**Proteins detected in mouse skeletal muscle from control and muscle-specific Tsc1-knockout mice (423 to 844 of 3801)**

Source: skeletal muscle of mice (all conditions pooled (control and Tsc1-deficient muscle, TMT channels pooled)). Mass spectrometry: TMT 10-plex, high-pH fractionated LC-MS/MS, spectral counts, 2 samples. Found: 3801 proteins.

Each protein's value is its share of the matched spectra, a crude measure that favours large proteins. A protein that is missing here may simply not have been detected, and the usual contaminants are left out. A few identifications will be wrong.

| gene | protein | abundance (%) |
| --- | --- | --- |
| Cavin2 | Caveolae-associated protein 2 | 0.041 |
| Cfl1 | Cofilin-1 | 0.04 |
| Dtna | Dystrobrevin alpha | 0.04 |
| Cfl2 | Cofilin-2 | 0.04 |
| Capzb | F-actin-capping protein subunit beta | 0.04 |
| Psap | Prosaposin | 0.04 |
| Cct7 | T-complex protein 1 subunit eta | 0.04 |
| Hnrnpm | Heterogeneous nuclear ribonucleoprotein M | 0.04 |
| Cse1l | Exportin-2 | 0.04 |
| Hdlbp | Vigilin | 0.04 |
| Aco1 | Cytoplasmic aconitate hydratase | 0.04 |
| Rps3a | Small ribosomal subunit protein eS1 | 0.04 |
| Prkaca | cAMP-dependent protein kinase catalytic subunit alpha | 0.04 |
| Ola1 | Obg-like ATPase 1 | 0.039 |
| Dnajb4 | DnaJ homolog subfamily B member 4 | 0.039 |
| Synpo | Synaptopodin | 0.039 |
| Tkt | Transketolase | 0.039 |
| Diaph1 | Protein diaphanous homolog 1 | 0.039 |
| Gyg1 | Glycogenin-1 | 0.039 |
| Fgb | Fibrinogen beta chain | 0.039 |
| Rpl7 | Large ribosomal subunit protein uL30 | 0.039 |
| Ap1b1 | AP-1 complex subunit beta-1 | 0.039 |
| Acox1 | Peroxisomal acyl-coenzyme A oxidase 1 | 0.039 |
| Rars1 | Arginine--tRNA ligase, cytoplasmic | 0.039 |
| Gbe1 | 1,4-alpha-glucan-branching enzyme | 0.039 |
| Psma1 | Proteasome subunit alpha type-1 | 0.039 |
| Ehd1 | EH domain-containing protein 1 | 0.039 |
| Cct5 | T-complex protein 1 subunit epsilon | 0.039 |
| Pfn1 | Profilin-1 | 0.039 |
| Camk2b | Calcium/calmodulin-dependent protein kinase type II subunit beta | 0.039 |
| Ank3 | Ankyrin-3 | 0.039 |
| Myh6 | Myosin-6 | 0.039 |
| Psmc4 | 26S proteasome regulatory subunit 6B | 0.039 |
| Pdk4 | [Pyruvate dehydrogenase (acetyl-transferring)] kinase isozyme 4, mitochondrial | 0.039 |
| Gars1 | Glycine--tRNA ligase | 0.039 |
| Chchd3 | MICOS complex subunit Mic19 | 0.039 |
| Cct4 | T-complex protein 1 subunit delta | 0.039 |
| Eea1 | Early endosome antigen 1 | 0.038 |
| Adsl | Adenylosuccinate lyase | 0.038 |
| Iqgap1 | Ras GTPase-activating-like protein IQGAP1 | 0.038 |
| Ndufa6 | NADH dehydrogenase [ubiquinone] 1 alpha subcomplex subunit 6 | 0.038 |
| Pebp1 | Phosphatidylethanolamine-binding protein 1 | 0.038 |
| Psmd3 | 26S proteasome non-ATPase regulatory subunit 3 | 0.038 |
| Ppp1ca | Serine/threonine-protein phosphatase PP1-alpha catalytic subunit | 0.038 |
| Psmc6 | 26S proteasome regulatory subunit 10B | 0.038 |
| Slc25a20 | Mitochondrial carnitine/acylcarnitine carrier protein | 0.038 |
| Phka1 | Phosphorylase b kinase regulatory subunit alpha, skeletal muscle isoform | 0.038 |
| Acot9 | Acyl-coenzyme A thioesterase 9, mitochondrial | 0.038 |
| Cct6a | T-complex protein 1 subunit zeta | 0.038 |
| Pitrm1 | Presequence protease, mitochondrial | 0.038 |
| Pdk2 | [Pyruvate dehydrogenase (acetyl-transferring)] kinase isozyme 2, mitochondrial | 0.038 |
| Mug1 | Murinoglobulin-1 | 0.038 |
| Copa | Coatomer subunit alpha | 0.038 |
| Mpz | Myelin protein P0 | 0.038 |
| Scp2 | Sterol carrier protein 2 | 0.038 |
| Ndufa4 | Cytochrome c oxidase subunit NDUFA4 | 0.037 |
| Bzw2 | eIF5-mimic protein 1 | 0.037 |
| Nexn | Nexilin | 0.037 |
| Anxa1 | Annexin A1 | 0.037 |
| Tcp1 | T-complex protein 1 subunit alpha | 0.037 |
| Trap1 | Heat shock protein 75 kDa, mitochondrial | 0.037 |
| Hspa2 | Heat shock-related 70 kDa protein 2 | 0.037 |
| Ndufs8 | NADH dehydrogenase [ubiquinone] iron-sulfur protein 8, mitochondrial | 0.037 |
| Gstk1 | Glutathione S-transferase kappa 1 | 0.037 |
| Wfs1 | Wolframin | 0.037 |
| Nefl | Neurofilament light polypeptide | 0.037 |
| Cand1 | Cullin-associated NEDD8-dissociated protein 1 | 0.037 |
| Fxr1 | RNA-binding protein FXR1 | 0.037 |
| Pdhx | Pyruvate dehydrogenase protein X component, mitochondrial | 0.037 |
| Rack1 | Small ribosomal subunit protein RACK1 | 0.037 |
| Cluh | Clustered mitochondria protein homolog | 0.037 |
| Cast | Calpastatin | 0.037 |
| Spr | Sepiapterin reductase | 0.037 |
| Anxa7 | Annexin A7 | 0.036 |
| Iars2 | Isoleucine--tRNA ligase, mitochondrial | 0.036 |
| Cox6c | Cytochrome c oxidase subunit 6C | 0.036 |
| Serpinh1 | Serpin H1 | 0.036 |
| Plin3 | Perilipin-3 | 0.036 |
| Cndp2 | Cytosolic non-specific dipeptidase | 0.036 |
| Ogn | Mimecan | 0.036 |
| Rab1a | Ras-related protein Rab-1A | 0.036 |
| Calr | Calreticulin | 0.036 |
| Pbxip1 | Pre-B-cell leukemia transcription factor-interacting protein 1 | 0.036 |
| Stim1 | Stromal interaction molecule 1 | 0.036 |
| Fyco1 | FYVE and coiled-coil domain-containing protein 1 | 0.035 |
| Tpm4 | Tropomyosin alpha-4 chain | 0.035 |
| Dnpep | Aspartyl aminopeptidase | 0.035 |
| Myh8 | Myosin-8 | 0.035 |
| Eif5a | Eukaryotic translation initiation factor 5A-1 | 0.035 |
| Calm1 | Calmodulin-1 | 0.035 |
| Tmod1 | Tropomodulin-1 | 0.035 |
| Tcap | Telethonin | 0.035 |
| Col2a1 | Collagen alpha-1(II) chain | 0.035 |
| Fkbp3 | Peptidyl-prolyl cis-trans isomerase FKBP3 | 0.035 |
| Agl | Glycogen debranching enzyme | 0.035 |
| Hsd17b4 | Peroxisomal multifunctional enzyme type 2 | 0.035 |
| Cox6b1 | Cytochrome c oxidase subunit 6B1 | 0.035 |
| Mccc1 | Methylcrotonoyl-CoA carboxylase subunit alpha, mitochondrial | 0.035 |
| Kars1 | Lysine--tRNA ligase | 0.035 |
| Glrx3 | Glutaredoxin-3 | 0.035 |
| Eef1d | Elongation factor 1-delta | 0.034 |
| Vwa5a | von Willebrand factor A domain-containing protein 5A | 0.034 |
| Usp5 | Ubiquitin carboxyl-terminal hydrolase 5 | 0.034 |
| Eci2 | Enoyl-CoA delta isomerase 2 | 0.034 |
| Ahcy | Adenosylhomocysteinase | 0.034 |
| Uggt1 | UDP-glucose:glycoprotein glucosyltransferase 1 | 0.034 |
| Lars1 | Leucine--tRNA ligase, cytoplasmic | 0.034 |
| Suclg2 | Succinate--CoA ligase [GDP-forming] subunit beta, mitochondrial | 0.034 |
| Nefm | Neurofilament medium polypeptide | 0.034 |
| Syncrip | Heterogeneous nuclear ribonucleoprotein Q | 0.034 |
| Uqcrq | Cytochrome b-c1 complex subunit 8 | 0.034 |
| Wars1 | Tryptophan--tRNA ligase, cytoplasmic | 0.034 |
| Hsdl2 | Hydroxysteroid dehydrogenase-like protein 2 | 0.034 |
| Ppp2ca | Serine/threonine-protein phosphatase 2A catalytic subunit alpha isoform | 0.034 |
| Plaa | Phospholipase A-2-activating protein | 0.034 |
| Usp47 | Ubiquitin carboxyl-terminal hydrolase 47 | 0.034 |
| Gart | Trifunctional purine biosynthetic protein adenosine-3 | 0.034 |
| Rps2 | Small ribosomal subunit protein uS5 | 0.034 |
| Cavin4 | Caveolae-associated protein 4 | 0.034 |
| Spta1 | Spectrin alpha chain, erythrocytic 1 | 0.034 |
| Ctsb | Cathepsin B | 0.034 |
| Timm44 | Mitochondrial import inner membrane translocase subunit TIM44 | 0.033 |
| Mbp | Myelin basic protein | 0.033 |
| Xpnpep1 | Xaa-Pro aminopeptidase 1 | 0.033 |
| Lmod2 | Leiomodin-2 | 0.033 |
| Dctn2 | Dynactin subunit 2 | 0.033 |
| Nes | Nestin | 0.033 |
| Pgp | Glycerol-3-phosphate phosphatase | 0.033 |
| Yars1 | Tyrosine--tRNA ligase, cytoplasmic | 0.033 |
| Vapb | Vesicle-associated membrane protein-associated protein B | 0.033 |
| Dbi | Acyl-CoA-binding protein | 0.033 |
| Ca2 | Carbonic anhydrase 2 | 0.033 |
| Cttn | Src substrate cortactin | 0.033 |
| Acss1 | Acetyl-coenzyme A synthetase 2-like, mitochondrial | 0.033 |
| St13 | Hsc70-interacting protein | 0.033 |
| Cdh13 | Cadherin-13 | 0.033 |
| Hibadh | 3-hydroxyisobutyrate dehydrogenase, mitochondrial | 0.033 |
| Ddx5 | Probable ATP-dependent RNA helicase DDX5 | 0.033 |
| Prune1 | Exopolyphosphatase PRUNE1 | 0.033 |
| Eif4b | Eukaryotic translation initiation factor 4B | 0.033 |
| Ndufb6 | NADH dehydrogenase [ubiquinone] 1 beta subcomplex subunit 6 | 0.033 |
| Ndufab1 | Acyl carrier protein, mitochondrial | 0.033 |
| Col3a1 | Collagen alpha-1(III) chain | 0.033 |
| Fhl3 | Four and a half LIM domains protein 3 | 0.033 |
| Usp9x | Ubiquitin carboxyl-terminal hydrolase 9X | 0.033 |
| Snd1 | Staphylococcal nuclease domain-containing protein 1 | 0.032 |
| Hnrnpu | Heterogeneous nuclear ribonucleoprotein U | 0.032 |
| Tagln | Transgelin | 0.032 |
| Aspn | Asporin | 0.032 |
| Nars1 | Asparagine--tRNA ligase, cytoplasmic | 0.032 |
| Cd36 | Platelet glycoprotein 4 | 0.032 |
| Ces1c | Carboxylesterase 1C | 0.032 |
| Cab39 | Calcium-binding protein 39 | 0.032 |
| Uqcrh | Cytochrome b-c1 complex subunit 6, mitochondrial | 0.032 |
| Clybl | Citramalyl-CoA lyase, mitochondrial | 0.032 |
| Acad9 | Complex I assembly factor ACAD9, mitochondrial | 0.032 |
| Copg1 | Coatomer subunit gamma-1 | 0.032 |
| Psma7 | Proteasome subunit alpha type-7 | 0.031 |
| Padi2 | Protein-arginine deiminase type-2 | 0.031 |
| Nedd4 | E3 ubiquitin-protein ligase NEDD4 | 0.031 |
| Gc | Vitamin D-binding protein | 0.031 |
| Tagln2 | Transgelin-2 | 0.031 |
| Tuba4a | Tubulin alpha-4A chain | 0.031 |
| Ndufa12 | NADH dehydrogenase [ubiquinone] 1 alpha subcomplex subunit 12 | 0.031 |
| Pcmt1 | Protein-L-isoaspartate(D-aspartate) O-methyltransferase | 0.031 |
| Rpl7a | Large ribosomal subunit protein eL8 | 0.031 |
| Rps9 | Small ribosomal subunit protein uS4 | 0.031 |
| Hsp90aa1 | Heat shock protein HSP 90-alpha | 0.031 |
| Tppp3 | Tubulin polymerization-promoting protein family member 3 | 0.031 |
| Sars1 | Serine--tRNA ligase, cytoplasmic | 0.031 |
| Apoa4 | Apolipoprotein A-IV | 0.031 |
| Col4a2 | Collagen alpha-2(IV) chain | 0.031 |
| Phkb | Phosphorylase b kinase regulatory subunit beta | 0.031 |
| Tars1 | Threonine--tRNA ligase 1, cytoplasmic | 0.031 |
| Serpinc1 | Antithrombin-III | 0.031 |
| Ndufs4 | NADH dehydrogenase [ubiquinone] iron-sulfur protein 4, mitochondrial | 0.031 |
| Kera | Keratocan | 0.031 |
| Psmd13 | 26S proteasome non-ATPase regulatory subunit 13 | 0.03 |
| Slc27a1 | Long-chain fatty acid transport protein 1 | 0.03 |
| Ndufb5 | NADH dehydrogenase [ubiquinone] 1 beta subcomplex subunit 5, mitochondrial | 0.03 |
| Iars1 | Isoleucine--tRNA ligase, cytoplasmic | 0.03 |
| Rps19 | Small ribosomal subunit protein eS19 | 0.03 |
| Atp6v1a | V-type proton ATPase catalytic subunit A | 0.03 |
| Mccc2 | Methylcrotonoyl-CoA carboxylase beta chain, mitochondrial | 0.03 |
| Apool | MICOS complex subunit Mic27 | 0.03 |
| Lama4 | Laminin subunit alpha-4 | 0.03 |
| Mylk2 | Myosin light chain kinase 2, skeletal/cardiac muscle | 0.03 |
| Gstp1 | Glutathione S-transferase P 1 | 0.03 |
| Myh7b | Myosin-7B | 0.03 |
| Gfm1 | Elongation factor G, mitochondrial | 0.03 |
| Arhgdia | Rho GDP-dissociation inhibitor 1 | 0.03 |
| Psmd12 | 26S proteasome non-ATPase regulatory subunit 12 | 0.03 |
| Pls3 | Plastin-3 | 0.03 |
| Serpinf1 | Pigment epithelium-derived factor | 0.03 |
| Rpl13a | Large ribosomal subunit protein uL13 | 0.03 |
| Ilk | Scaffold protein ILK | 0.03 |
| Ndufc2 | NADH dehydrogenase [ubiquinone] 1 subunit C2 | 0.03 |
| Map2k6 | Dual specificity mitogen-activated protein kinase kinase 6 | 0.03 |
| Dnaja2 | DnaJ homolog subfamily A member 2 | 0.03 |
| Jsrp1 | Junctional sarcoplasmic reticulum protein 1 | 0.03 |
| Rtcb | RNA-splicing ligase RtcB homolog | 0.029 |
| Ddx1 | ATP-dependent RNA helicase DDX1 | 0.029 |
| Lmnb2 | Lamin-B2 | 0.029 |
| Gmpr | GMP reductase 1 | 0.029 |
| Lta4h | Leukotriene A-4 hydrolase | 0.029 |
| Nap1l4 | Nucleosome assembly protein 1-like 4 | 0.029 |
| Hectd1 | E3 ubiquitin-protein ligase HECTD1 | 0.029 |
| Esyt1 | Extended synaptotagmin-1 | 0.029 |
| Thop1 | Thimet oligopeptidase | 0.029 |
| Tecr | Very-long-chain enoyl-CoA reductase | 0.029 |
| Blmh | Bleomycin hydrolase | 0.029 |
| Hspe1 | 10 kDa heat shock protein, mitochondrial | 0.029 |
| Sec31a | Protein transport protein Sec31A | 0.029 |
| Ablim2 | Actin-binding LIM protein 2 | 0.029 |
| Rpl5 | Large ribosomal subunit protein uL18 | 0.029 |
| Tomm70 | Mitochondrial import receptor subunit TOM70 | 0.029 |
| Epb41l2 | Band 4.1-like protein 2 | 0.029 |
| Ndufa2 | NADH dehydrogenase [ubiquinone] 1 alpha subcomplex subunit 2 | 0.029 |
| Vps13c | Intermembrane lipid transfer protein VPS13C | 0.028 |
| Ap2a1 | AP-2 complex subunit alpha-1 | 0.028 |
| Dhrs4 | Dehydrogenase/reductase SDR family member 4 | 0.028 |
| Ak2 | Adenylate kinase 2, mitochondrial | 0.028 |
| Coro6 | Coronin-6 | 0.028 |
| Psma6 | Proteasome subunit alpha type-6 | 0.028 |
| Ak3 | GTP:AMP phosphotransferase AK3, mitochondrial | 0.028 |
| RTRAF | RNA transcription, translation and transport factor protein | 0.028 |
| Nsfl1c | NSFL1 cofactor p47 | 0.028 |
| Glo1 | Lactoylglutathione lyase | 0.028 |
| Itgb1 | Integrin beta-1 | 0.028 |
| Pgm5 | Phosphoglucomutase-like protein 5 | 0.028 |
| Ndufb9 | NADH dehydrogenase [ubiquinone] 1 beta subcomplex subunit 9 | 0.028 |
| Ube2l3 | Ubiquitin-conjugating enzyme E2 L3 | 0.028 |
| Capn2 | Calpain-2 catalytic subunit | 0.028 |
| Ppa2 | Inorganic pyrophosphatase 2, mitochondrial | 0.028 |
| Ndufs5 | NADH dehydrogenase [ubiquinone] iron-sulfur protein 5 | 0.028 |
| Rpl10a | Large ribosomal subunit protein uL1 | 0.028 |
| Slc4a1 | Band 3 anion transport protein | 0.027 |
| Sacs | Sacsin | 0.027 |
| Prdx3 | Thioredoxin-dependent peroxide reductase, mitochondrial | 0.027 |
| Nucb1 | Nucleobindin-1 | 0.027 |
| Capza2 | F-actin-capping protein subunit alpha-2 | 0.027 |
| Bcat2 | Branched-chain-amino-acid aminotransferase, mitochondrial | 0.027 |
| Tnc | Tenascin | 0.027 |
| Ckap5 | Cytoskeleton-associated protein 5 | 0.027 |
| Serpinb1a | Leukocyte elastase inhibitor A | 0.027 |
| Cisd1 | CDGSH iron-sulfur domain-containing protein 1 | 0.027 |
| Ppa1 | Inorganic pyrophosphatase | 0.027 |
| Alpk3 | Alpha-protein kinase 3 | 0.027 |
| Calu | Calumenin | 0.027 |
| Hnrnpa3 | Heterogeneous nuclear ribonucleoprotein A3 | 0.027 |
| Ide | Insulin-degrading enzyme | 0.027 |
| Eef1a1 | Elongation factor 1-alpha 1 | 0.027 |
| Vars1 | Valine--tRNA ligase | 0.027 |
| Trip10 | Cdc42-interacting protein 4 | 0.027 |
| Col15a1 | Collagen alpha-1(XV) chain | 0.027 |
| Cyb5r1 | NADH-cytochrome b5 reductase 1 | 0.027 |
| Ndufs7 | NADH dehydrogenase [ubiquinone] iron-sulfur protein 7, mitochondrial | 0.027 |
| Bsg | Basigin | 0.027 |
| Psme1 | Proteasome activator complex subunit 1 | 0.027 |
| Ndufb8 | NADH dehydrogenase [ubiquinone] 1 beta subcomplex subunit 8, mitochondrial | 0.026 |
| Coq6 | Ubiquinone biosynthesis monooxygenase COQ6, mitochondrial | 0.026 |
| Mapt | Microtubule-associated protein tau | 0.026 |
| Pmpca | Mitochondrial-processing peptidase subunit alpha | 0.026 |
| Ckb | Creatine kinase B-type | 0.026 |
| Acadsb | Short/branched chain specific acyl-CoA dehydrogenase, mitochondrial | 0.026 |
| Rab10 | Ras-related protein Rab-10 | 0.026 |
| Osbp | Oxysterol-binding protein 1 | 0.026 |
| Adprhl1 | Inactive ADP-ribosyltransferase ARH2 | 0.026 |
| Hsd17b10 | 3-hydroxyacyl-CoA dehydrogenase type-2 | 0.026 |
| Pgd | 6-phosphogluconate dehydrogenase, decarboxylating | 0.026 |
| Capn3 | Calpain-3 | 0.026 |
| Gpt | Alanine aminotransferase 1 | 0.026 |
| Acaa1a | 3-ketoacyl-CoA thiolase A, peroxisomal | 0.026 |
| Ipo7 | Importin-7 | 0.026 |
| H3c1 | Histone H3.1 | 0.026 |
| Tacc2 | Transforming acidic coiled-coil-containing protein 2 | 0.026 |
| Pdia4 | Protein disulfide-isomerase A4 | 0.026 |
| Mpc2 | Mitochondrial pyruvate carrier 2 | 0.026 |
| Trim54 | Tripartite motif-containing protein 54 | 0.026 |
| Copb1 | Coatomer subunit beta | 0.026 |
| Inppl1 | Phosphatidylinositol 3,4,5-trisphosphate 5-phosphatase 2 | 0.026 |
| Kng1 | Kininogen-1 | 0.026 |
| Aldh1a1 | Aldehyde dehydrogenase 1A1 | 0.026 |
| Usp15 | Ubiquitin carboxyl-terminal hydrolase 15 | 0.026 |
| Phpt1 | 14 kDa phosphohistidine phosphatase | 0.026 |
| Ddt | D-dopachrome decarboxylase | 0.026 |
| Rpl12 | Large ribosomal subunit protein uL11 | 0.026 |
| Rab11b | Ras-related protein Rab-11B | 0.026 |
| Actr3 | Actin-related protein 3 | 0.026 |
| Hnrnpd | Heterogeneous nuclear ribonucleoprotein D0 | 0.026 |
| Cul5 | Cullin-5 | 0.026 |
| Spag9 | C-Jun-amino-terminal kinase-interacting protein 4 | 0.026 |
| Vapa | Vesicle-associated membrane protein-associated protein A | 0.025 |
| Rab7a | Ras-related protein Rab-7a | 0.025 |
| Hhatl | Protein-cysteine N-palmitoyltransferase HHAT-like protein | 0.025 |
| Psma5 | Proteasome subunit alpha type-5 | 0.025 |
| Rplp0 | Large ribosomal subunit protein uL10 | 0.025 |
| Grpel1 | GrpE protein homolog 1, mitochondrial | 0.025 |
| Rpsa | Small ribosomal subunit protein uS2 | 0.025 |
| Eif2s1 | Eukaryotic translation initiation factor 2 subunit 1 | 0.025 |
| Ndufs6 | NADH dehydrogenase [ubiquinone] iron-sulfur protein 6, mitochondrial | 0.025 |
| Arf1 | ADP-ribosylation factor 1 | 0.025 |
| Pcbp1 | Poly(rC)-binding protein 1 | 0.025 |
| Arcn1 | Coatomer subunit delta | 0.025 |
| Adh5 | Alcohol dehydrogenase class-3 | 0.025 |
| Usp14 | Ubiquitin carboxyl-terminal hydrolase 14 | 0.025 |
| Atp5f1d | ATP synthase F(1) complex subunit delta, mitochondrial | 0.025 |
| Pa2g4 | Proliferation-associated protein 2G4 | 0.025 |
| Hp | Haptoglobin | 0.025 |
| Npm1 | Nucleophosmin | 0.025 |
| Rsu1 | Ras suppressor protein 1 | 0.025 |
| Ppm1b | Protein phosphatase 1B | 0.025 |
| Cdc42 | Cell division control protein 42 homolog | 0.025 |
| Csde1 | Cold shock domain-containing protein E1 | 0.025 |
| Pacsin2 | Protein kinase C and casein kinase substrate in neurons protein 2 | 0.025 |
| Adk | Adenosine kinase | 0.025 |
| Col14a1 | Collagen alpha-1(XIV) chain | 0.025 |
| Sgca | Alpha-sarcoglycan | 0.025 |
| Ndufa5 | NADH dehydrogenase [ubiquinone] 1 alpha subcomplex subunit 5 | 0.025 |
| Rps6 | Small ribosomal subunit protein eS6 | 0.025 |
| Bckdha | 2-oxoisovalerate dehydrogenase subunit alpha, mitochondrial | 0.025 |
| Psmd4 | 26S proteasome non-ATPase regulatory subunit 4 | 0.025 |
| Hsph1 | Heat shock protein 105 kDa | 0.024 |
| Rbmx | RNA-binding motif protein, X chromosome | 0.024 |
| Scrn3 | Secernin-3 | 0.024 |
| Acyp2 | Acylphosphatase-2 | 0.024 |
| Acad12 | Acyl-Coenzyme A dehydrogenase family, member 12 | 0.024 |
| Ptges2 | Prostaglandin E synthase 2 | 0.024 |
| Esd | S-formylglutathione hydrolase | 0.024 |
| Acad8 | Isobutyryl-CoA dehydrogenase, mitochondrial | 0.024 |
| Macrod1 | ADP-ribose glycohydrolase MACROD1 | 0.024 |
| Hmgb1 | High mobility group protein B1 | 0.024 |
| Ube2n | Ubiquitin-conjugating enzyme E2 N | 0.024 |
| Isoc2a | Isochorismatase domain-containing protein 2A | 0.024 |
| Eif3c | Eukaryotic translation initiation factor 3 subunit C | 0.024 |
| Farsb | Phenylalanine--tRNA ligase beta subunit | 0.024 |
| Anp32a | Acidic leucine-rich nuclear phosphoprotein 32 family member A | 0.024 |
| Pdk1 | [Pyruvate dehydrogenase (acetyl-transferring)] kinase isozyme 1, mitochondrial | 0.024 |
| Atp6v1b2 | V-type proton ATPase subunit B, brain isoform | 0.024 |
| Rps13 | Small ribosomal subunit protein uS15 | 0.024 |
| F13a1 | Coagulation factor XIII A chain | 0.024 |
| Oat | Ornithine aminotransferase, mitochondrial | 0.024 |
| Lrp1 | Prolow-density lipoprotein receptor-related protein 1 | 0.024 |
| Rtn2 | Reticulon-2 | 0.023 |
| Klhl31 | Kelch-like protein 31 | 0.023 |
| Sh3bgr | SH3 domain-binding glutamic acid-rich protein | 0.023 |
| Eif4g2 | Eukaryotic translation initiation factor 4 gamma 2 | 0.023 |
| Coq7 | NADPH-dependent 3-demethoxyubiquinone 3-hydroxylase, mitochondrial | 0.023 |
| Apeh | Acylamino-acid-releasing enzyme | 0.023 |
| Strap | Serine-threonine kinase receptor-associated protein | 0.023 |
| Rpl8 | Large ribosomal subunit protein uL2 | 0.023 |
| Atad3a | ATPase family AAA domain-containing protein 3A | 0.023 |
| Farsa | Phenylalanine--tRNA ligase alpha subunit | 0.023 |
| Agpat3 | 1-acyl-sn-glycerol-3-phosphate acyltransferase gamma | 0.023 |
| Stac3 | SH3 and cysteine-rich domain-containing protein 3 | 0.023 |
| Gmps | GMP synthase [glutamine-hydrolyzing] | 0.023 |
| Rpl24 | Large ribosomal subunit protein eL24 | 0.023 |
| Aldh1l1 | Cytosolic 10-formyltetrahydrofolate dehydrogenase | 0.023 |
| Mavs | Mitochondrial antiviral-signaling protein | 0.023 |
| Hars1 | Histidine--tRNA ligase, cytoplasmic | 0.023 |
| Eef1b | Elongation factor 1-beta | 0.023 |
| Mrpl12 | Large ribosomal subunit protein bL12m | 0.023 |
| Twf2 | Twinfilin-2 | 0.023 |
| Bcl2l13 | Bcl-2-like protein 13 | 0.023 |
| Lama5 | Laminin subunit alpha-5 | 0.023 |
| Fermt2 | Fermitin family homolog 2 | 0.023 |
| Capns1 | Calpain small subunit 1 | 0.023 |
| Tubb5 | Tubulin beta-5 chain | 0.023 |
| Ybx1 | Y-box-binding protein 1 | 0.023 |
| Cav1 | Caveolin-1 | 0.023 |
| Rps8 | Small ribosomal subunit protein eS8 | 0.022 |
| Cbr1 | Carbonyl reductase [NADPH] 1 | 0.022 |
| Septin7 | Septin-7 | 0.022 |
| Rplp2 | Large ribosomal subunit protein P2 | 0.022 |
| Actr1a | Alpha-centractin | 0.022 |
| Rps16 | Small ribosomal subunit protein uS9 | 0.022 |
| Rpl13 | Large ribosomal subunit protein eL13 | 0.022 |
| Mlycd | Malonyl-CoA decarboxylase, mitochondrial | 0.022 |
| Ppp2r2a | Serine/threonine-protein phosphatase 2A 55 kDa regulatory subunit B alpha isoform | 0.022 |
| Slc25a5 | ADP/ATP translocase 2 | 0.022 |
| Macf1 | Microtubule-actin cross-linking factor 1, isoforms 1/2/3/4 | 0.022 |
| Cops4 | COP9 signalosome complex subunit 4 | 0.022 |
| Stoml2 | Stomatin-like protein 2, mitochondrial | 0.022 |
| Asrgl1 | Isoaspartyl peptidase/L-asparaginase | 0.022 |
| Sgcd | Delta-sarcoglycan | 0.022 |
| Prkar1a | cAMP-dependent protein kinase type I-alpha regulatory subunit | 0.022 |
| Hmgcl | Hydroxymethylglutaryl-CoA lyase, mitochondrial | 0.022 |
| Clasp1 | CLIP-associating protein 1 | 0.022 |
| Golga4 | Golgin subfamily A member 4 | 0.022 |
| Mia3 | Transport and Golgi organization protein 1 homolog | 0.022 |
| Cp | Ceruloplasmin | 0.022 |
| Bag6 | Large proline-rich protein BAG6 | 0.022 |
| Macroh2a1 | Core histone macro-H2A.1 | 0.022 |
| Psmb1 | Proteasome subunit beta type-1 | 0.022 |
| Cyb5r3 | NADH-cytochrome b5 reductase 3 | 0.022 |
| Matr3 | Matrin-3 | 0.022 |
| Pmm2 | Phosphomannomutase 2 | 0.022 |
| Rpl23a | Large ribosomal subunit protein uL23 | 0.022 |
| Rps18 | Small ribosomal subunit protein uS13 | 0.021 |
| Taldo1 | Transaldolase | 0.021 |
| Acsf2 | Medium-chain acyl-CoA ligase ACSF2, mitochondrial | 0.021 |
| Ank1 | Ankyrin-1 | 0.021 |
| Pdia6 | Protein disulfide-isomerase A6 | 0.021 |
| Qdpr | Dihydropteridine reductase | 0.021 |
| Me1 | NADP-dependent malic enzyme | 0.021 |
| Hnrnph1 | Heterogeneous nuclear ribonucleoprotein H | 0.021 |
| Oxsr1 | Serine/threonine-protein kinase OSR1 | 0.021 |
| Eif3l | Eukaryotic translation initiation factor 3 subunit L | 0.021 |
| Gdi1 | Rab GDP dissociation inhibitor alpha | 0.021 |
| Acly | ATP-citrate synthase | 0.021 |
| Fth1 | Ferritin heavy chain | 0.021 |
| Psmd6 | 26S proteasome non-ATPase regulatory subunit 6 | 0.021 |
| Aimp1 | Aminoacyl tRNA synthase complex-interacting multifunctional protein 1 | 0.021 |
| Itga7 | Integrin alpha-7 | 0.021 |
| Rpl10 | Large ribosomal subunit protein uL16 | 0.021 |
| Dag1 | Dystroglycan 1 | 0.021 |
| Hook3 | Protein Hook homolog 3 | 0.021 |
| Atp5mj | ATP synthase F(0) complex subunit j, mitochondrial | 0.021 |
| Hdhd5 | Haloacid dehalogenase-like hydrolase domain-containing 5 | 0.021 |
| Cars1 | Cysteine--tRNA ligase, cytoplasmic | 0.021 |
| Mtch2 | Mitochondrial carrier homolog 2 | 0.021 |
| Mfn1 | Mitofusin-1 | 0.021 |